== ILM1, Protein ILM1 in Saccharomyces cerevisiae ==

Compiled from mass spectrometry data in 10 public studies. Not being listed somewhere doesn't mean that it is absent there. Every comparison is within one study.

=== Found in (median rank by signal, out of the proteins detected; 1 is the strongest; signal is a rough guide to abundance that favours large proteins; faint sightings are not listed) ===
* cultured cells [#2000 of 3400 (9 studies, middle half 1700 to 2100)]

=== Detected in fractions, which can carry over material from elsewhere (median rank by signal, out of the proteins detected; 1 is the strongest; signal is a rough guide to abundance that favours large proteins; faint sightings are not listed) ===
* cultured cells, ER membranes, Rtn1 immunoisolation [#180 of 1600 (1 study)]
* cultured cells, ER membranes, Elo3 immunoisolation [#450 of 2100 (1 study)]
* cultured cells, 6,000 g pellet [#760 of 4000 (1 study)]
* cultured cells, carbonate-washed membranes [#820 of 2900 (1 study)]
* cultured cells, 3,000 g pellet [#1100 of 3900 (1 study)]

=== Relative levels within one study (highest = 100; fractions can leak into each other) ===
* fractions of cultured cells: ER membranes, Rtn1 immunoisolation 100, carbonate-washed membranes 15, crude membranes 5, whole 1
* fractions of cultured cells: 6,000 g pellet 100, 3,000 g pellet 77, 1,000 g pellet 48, 12,000 g pellet 37, down to 24,000 g pellet 7

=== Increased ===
* whole-cell homogenate of Saccharomyces cerevisiae (strain SSY122) cells grown in SCD medium; 8 mM DTT (2 h) vs untreated: quantified only in DTT (n=3)

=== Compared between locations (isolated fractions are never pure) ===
* Saccharomyces cerevisiae cells expressing Elo3 bait grown in SCD complete medium; Elo3-isolated ER membranes vs whole cell lysate: 38x higher (n=3)
* Saccharomyces cerevisiae cells expressing Rtn1 bait grown in SCD complete medium; Rtn1-isolated ER membranes vs whole cell lysate: 34x higher (n=3)